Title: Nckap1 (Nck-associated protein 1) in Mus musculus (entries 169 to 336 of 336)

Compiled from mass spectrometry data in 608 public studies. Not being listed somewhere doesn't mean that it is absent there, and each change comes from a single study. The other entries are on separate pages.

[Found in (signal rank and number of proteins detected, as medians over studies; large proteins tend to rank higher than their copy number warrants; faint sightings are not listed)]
* Purkinje cells — no. 1300 of 2600 (1 study)
* jejunum — no. 2000 of 5400 (3 studies, 1700 to 2300)
* suprachiasmatic nucleus — no. 1000 of 1500 (1 study)
* Paneth cells (Mus musculus with Salmonella enterica) — no. 1800 of 4600 (1 study)
* aortic arch — no. 1100 of 1700 (1 study)
* alveolar type 2 cells — no. 1700 of 3700 (1 study)
* spleen — no. 2400 of 7800 (8 studies, middle half 2100 to 3100)
* reticulocytes — no. 1400 of 2500 (1 study)
* back skin dermis — no. 1200 of 1900 (1 study)
* kidney (Mus musculus with Mouse kidney parvovirus) — no. 1300 of 2100 (1 study)
* pancreatic cancer cells — no. 2400 of 7100 (1 study)
* skeletal muscle — no. 2000 of 5200 (4 studies, 1700 to 2800)
* embryo — no. 2100 of 5400 (2 studies, 1200 to 3000)
* intestine — no. 2500 of 7600 (3 studies, 1200 to 3000)
* spermatogonia — no. 2500 of 7300 (1 study)
* ear dermis — no. 1300 of 2000 (1 study)
* MPC3 cells — no. 1500 of 2500 (1 study)
* 2-cell embryo — no. 1400 of 2200 (1 study)
* MIN6 cells — no. 2200 of 5600 (2 studies, 1100 to 3300)
* pancreatic cancer organoids — no. 2100 of 5100 (1 study)
* granulosa cells — no. 1700 of 3200 (1 study)
* pancreatic islets — no. 2300 of 5900 (5 studies, 1000 to 3000)
* testis — no. 2300 of 5900 (7 studies, 960 to 3700)
* AML12 cells — no. 2000 of 4100 (3 studies, 1300 to 2200)
* oocytes — no. 1900 of 3700 (3 studies, 1800 to 1900)
* GT1-7 cells — no. 1900 of 3700 (1 study)
* soleus muscle — no. 2200 of 5000 (3 studies, 1800 to 2900)
* liver — no. 2300 of 5300 (65 studies, middle half 1300 to 2700)
* epididymal white adipose tissue — no. 2300 of 5500 (4 studies, 1800 to 2700)
* primary myoblasts — no. 2200 of 5000 (2 studies, 1800 to 2600)
* heart — no. 2200 of 4800 (17 studies, middle half 1300 to 2600)
* cardiomyocytes — no. 2400 of 5800 (2 studies, 1500 to 3300)
* gonadal adipose tissue — no. 2500 of 6400 (1 study)
* astrocytes — no. 2600 of 6800 (2 studies, 1900 to 3400)
* saliva — no. 1700 of 2700 (1 study)
* small cell lung cancer cells — no. 2400 of 5700 (1 study)
* 3T3-L1 adipocytes — no. 1800 of 3000 (1 study)
* NCU10K cells — no. 1900 of 3600 (1 study)
* mast cells — no. 2600 of 6600 (1 study)
* right atrium — no. 2400 of 5500 (2 studies, 2100 to 2700)
* cecum — no. 2200 of 4200 (1 study)
* 1-cell embryo — no. 1700 of 2500 (1 study)
* subcutaneous white adipose tissue — no. 2600 of 6100 (3 studies, 2500 to 2700)
* left atrium — no. 2400 of 5300 (2 studies, 2100 to 2700)
* γδT17 cells — no. 2700 of 6100 (1 study)
* C2C12 myotubes — no. 2100 of 3700 (4 studies, 1500 to 2800)
* pancreatic epithelial cells — no. 2600 of 5400 (1 study)
* kidney medullary cells — no. 2400 of 4200 (1 study)
* bone marrow — no. 3200 of 7600 (2 studies, 2800 to 3500)
* intestinal crypts — no. 2300 of 3800 (2 studies, 1900 to 2700)
* cortical GFP-negative cells — no. 2200 of 3200 (1 study)
* CD8+ T cells — no. 3300 of 6900 (6 studies, 520 to 4500)
* Y1 cells — no. 2300 of 3400 (1 study)
* sperm — no. 2700 of 4600 (2 studies, 2000 to 3300)
* peritoneal mast cells — no. 2700 of 4700 (1 study)
* quadriceps muscle — no. 2700 of 4700 (2 studies)
* left ventricle — no. 2800 of 4900 (4 studies, 2200 to 3100)
* right ventricle — no. 2800 of 4900 (3 studies, 2300 to 3200)
* T cells — no. 3500 of 7400 (1 study)
* blood basophils — no. 2500 of 3700 (1 study)
* Pfa1 cells — no. 2600 of 4100 (1 study)
* Th2 cells — no. 3500 of 7200 (2 studies, 2400 to 4600)
* cytotoxic T cells — no. 3500 of 6800 (2 studies, 3400 to 3500)
* pluripotent stem cells — no. 3600 of 7000 (1 study)
* round spermatids — no. 3800 of 7000 (1 study)
* leukemia stem cells — no. 3600 of 6100 (2 studies, 1900 to 5300)
* forearm bone — no. 4500 of 6400 (1 study)
* lymph node T cells — no. 4700 of 7000 (1 study)

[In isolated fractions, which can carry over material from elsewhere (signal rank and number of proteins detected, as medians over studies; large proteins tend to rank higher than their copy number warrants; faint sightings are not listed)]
* dermal microvascular endothelial cells, extracellular vesicles — no. 54 of 3300 (1 study)
* brain, synaptic vesicles — no. 54 of 3100 (1 study)
* cancer-associated fibroblasts, culture medium — no. 69 of 3400 (1 study)
* embryonic fibroblasts, chromatin gradient fraction 4 — no. 83 of 1900 (1 study)
* brain, membranes — no. 120 of 3900 (3 studies, 100 to 510)
* brain, synaptoneurosomes — no. 130 of 4300 (1 study)
* hippocampus, FACS-sorted mossy fiber synaptosomes — no. 100 of 2400 (1 study)
* cerebral cortex, synaptosomes — no. 210 of 6400 (2 studies, 150 to 270)
* cerebral cortex, synaptoneurosomes — no. 210 of 5500 (2 studies, 94 to 320)
* striatum, synaptosomes — no. 260 of 7800 (1 study)
* cerebral cortex, synaptic fraction — no. 120 of 1700 (1 study)
* embryonic fibroblasts, chromatin gradient fraction 3 — no. 97 of 990 (1 study)
* hippocampus, cytosol — no. 270 of 7800 (1 study)
* primary myoblasts, cytoplasm — no. 220 of 3800 (1 study)
* cerebral cortex, cytosol — no. 340 of 8200 (1 study)
* HCA1 hepatocellular carcinoma cells, extracellular vesicles — no. 94 of 560 (1 study)
* prefrontal cortex, synaptic membranes — no. 220 of 3100 (1 study)
* hippocampus, synaptic membranes — no. 220 of 2900 (1 study)
* hippocampus, synaptosomes — no. 270 of 3900 (6 studies, 120 to 540)
* forebrain, integral membranes — no. 200 of 1900 (1 study)
* hippocampus, autophagic vesicles — no. 220 of 1800 (1 study)
* striatum synaptosomes, synaptosomes — no. 280 of 2500 (1 study)
* brain endothelial cells, extracellular vesicles — no. 410 of 4900 (1 study)
* cortical neuron neurites, neurites — no. 400 of 4500 (1 study)
* synaptosomes — no. 290 of 2300 (2 studies, 220 to 350)
* brain, synaptosomes — no. 260 of 1800 (1 study)
* hippocampus, P2 membrane fraction — no. 330 of 2900 (1 study)
* cerebellum, synaptic membranes — no. 350 of 3000 (1 study)
* cerebral cortex, synaptic membranes — no. 220 of 1100 (1 study)
* MC3T3-E1 cells, matrix vesicles — no. 280 of 1600 (1 study)
* lung, extracellular vesicles — no. 360 of 2600 (1 study)
* striatum, extracellular vesicles — no. 220 of 790 (1 study)
* striatum, synaptic membranes — no. 400 of 2700 (2 studies, 360 to 440)
* brain, mitochondria — no. 410 of 2700 (2 studies, 330 to 500)
* brain, extracellular vesicles — no. 430 of 2900 (2 studies, 360 to 500)
* spinal cord, insoluble fraction — no. 510 of 3800 (1 study)
* cortical neuron soma, soma — no. 740 of 5800 (1 study)
* intestinal organoids, mitochondria — no. 520 of 2700 (1 study)
* SCLC cells, extracellular vesicles — no. 480 of 2300 (1 study)
* brown adipose tissue, mitochondria — no. 710 of 4300 (1 study)
* lung, nuclear extract — no. 930 of 7400 (1 study)
* C2C12 cells, cytoplasm — no. 950 of 6900 (1 study)
* embryonic fibroblasts, chromatin gradient fraction 2 — no. 520 of 1900 (1 study)
* frontal cortex, synaptosomes — no. 640 of 2800 (1 study)
* cortical neurons, membranes — no. 540 of 1900 (1 study)
* inferior colliculus, synaptosome-enriched P2 fraction — no. 870 of 4700 (1 study)
* brain microvessels, microvascular fragments — no. 1200 of 9100 (1 study)
* heart left ventricle, soluble fraction — no. 980 of 5500 (1 study)
* lung, integral membranes — no. 640 of 2200 (1 study)
* embryonic fibroblasts, membranes — no. 880 of 3700 (1 study)
* pancreas, soluble fraction — no. 920 of 4000 (1 study)
* brain and spinal cord, myelin — no. 1000 of 4400 (1 study)
* pancreatic cancer cells, culture medium — no. 800 of 2800 (1 study)
* astrocytes, culture medium — no. 910 of 3400 (1 study)
* embryonic stem cells, nuclear extract — no. 1100 of 3800 (1 study)
* stem cells, chromatin — no. 1200 of 4600 (1 study)
* liver, cytoplasm — no. 1600 of 6600 (1 study)

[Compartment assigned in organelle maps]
* plasma membrane — E14TG2a cells

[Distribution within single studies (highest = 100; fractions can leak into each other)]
* glomerular endothelial cells 100, mesangial cells 63, podocytes 40
* brain 100, kidney 32, liver 26
* brain 100, kidney 33, liver 26
* brain 100, lung 38, stomach 27, large intestine 26, down to heart 7
* paw skin 100, dorsal spinal cord 52, sciatic nerve 39, dorsal root ganglion 33
* fractions of 4T1 cells: small extracellular vesicles 100, large extracellular vesicles 51, 2800 g pellet 45, blebbisomes 35, down to motile vesicles 31

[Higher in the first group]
* Compound 27 Elovl1 inhibitor (7 days) vs vehicle [membrane fraction of bone marrow cells from INR leukemic mice co-cultured with bone marrow endothelial cells]: 1.6x (n=3)
* sorafenib vs DMSO [C2C12 mouse myotubes]: 1.6x (n=3)
* CD3/CD28 activation for 48 h vs non-stimulated, empty vector [primary CD4+ T cells from mice transduced with an empty vector]: 1.5x (n=4)
* round spermatids vs late diplotene spermatocytes [sorted male germ cells from mouse testis]: 1.6x (n=3)
* hypoxia vs normoxia, wild type [murine T cells]: 1.9x (n=4)
* human aromatase overexpression (AROM+) vs wild type [testis of 11-month-old male mice]: 2x (n=3)
* NHWD870 (4 mg/kg, 3 weeks) vs untreated [testis of six-week-old male C57 mice]: 1.3x (n=3)
* pathogenic Th2 (TSLP + anti-GITR) vs classical Th2 polarisation, in HDAC1 knockout cells [in vitro polarised CD4+ T cells from spleen and lymph nodes of mice]: 1.6x (n=4)

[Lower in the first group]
* trametinib plus nintedanib (3 days) vs untreated [secreted proteins in concentrated culture supernatant of mouse 9091 pancreatic cancer cells]: 1.8x (n=3)
* trametinib plus nintedanib (7 days) vs untreated [secreted proteins in concentrated culture supernatant of mouse 9091 pancreatic cancer cells]: 1.9x (n=3)
* GATA-2 -77 enhancer mutant vs wild type [FACS-sorted blood progenitor cells from mice]: 3.3x (n=3)
* PD184352 (2 uM) vs no inhibitor, both GP33-stimulated for 24 h [CD8 T cells sorted from lymph nodes of P14 TCR-transgenic mice after in vitro peptide stimulation]: 1.8x (n=3)
* wild-type C. rodentium-attached cells (6 dpi) vs uninfected [EpCAM+ colonic epithelial cells sorted from distal colon of C57BL/6 mice]: 2.4x (n=3)
* CRM12 C. rodentium-attached cells (6 dpi) vs uninfected [EpCAM+ colonic epithelial cells sorted from distal colon of C57BL/6 mice]: 2.2x (n=3)
* wild-type Citrobacter rodentium infection vs uninfected [intestinal epithelial cells isolated from the colon of mice]: 1.3x (n=2)
* valinomycin with oleic acid vs valinomycin alone [mouse NIH-3T3 fibroblasts]: 2.4x (n=3)
* early pachytene vs zygotene spermatocytes [sorted male germ cells from mouse testis]: 1.6x (n=3)

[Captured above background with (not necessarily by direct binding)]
* IRSp53-GFP pull-down vs GFP alone, both untreated [anti-GFP pull-downs from mouse CAD cells]: 46x (n=5)
* BMAL1 pull-down vs IgG control, ZT7 [chromatin immunoprecipitates from formaldehyde-crosslinked liver of C57BL/6N mice]: quantified only in BMAL1 ZT7 (n=4)
* R3 peptide pull-down vs A3 control peptide pull-down [pull-downs with biotinylated peptides from sciatic nerve axoplasm of mice]: quantified only in R3 peptide (n=3)
* R4 peptide pull-down vs N4 control peptide pull-down [pull-downs with biotinylated peptides from sciatic nerve axoplasm of mice]: quantified only in R4 peptide (n=3)

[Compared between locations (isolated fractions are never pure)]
* MoVes vs small EVs [extracellular vesicles from mouse 4T1 breast cancer cells]: 2.8x lower (n=3)
* MoVes vs large EVs [extracellular vesicles from mouse 4T1 breast cancer cells]: 1.8x lower (n=3)
* brain capillary fraction vs whole brain lysate [Mus musculus]: 1.7x lower (n=4)
* isolated brain endothelial cells vs full brain tissue [Mus musculus]: 2.6x lower (n=4)
* cerebellum vs frontal cortex [Mus musculus]: 1.8x lower (n=8)
* dorsal spinal cord vs dorsal root ganglia [Mus musculus]: 1.6x higher (n=6)
* kidney vs brain [Mus musculus]: 3.1x lower (n=2)
* liver vs brain [Mus musculus]: 3.8x lower (n=2)
* liver vs brain [Mus musculus]: 3.9x lower (n=2)
* lung vs liver, ZT7 [Mus musculus nuclear extract]: 2.3x higher (n=3)
* mesangial cells vs endothelial cells [Mus musculus]: 1.5x lower (n=5)
* podocytes vs endothelial cells [Mus musculus]: 2.5x lower (n=5)
* tendon vs central muscle [soleus muscle of mice, dissected into parts]: quantified only in tendon (n=4)
* tendon vs muscle-tendon junction [soleus muscle of mice, dissected into parts]: 4.1x higher (n=4)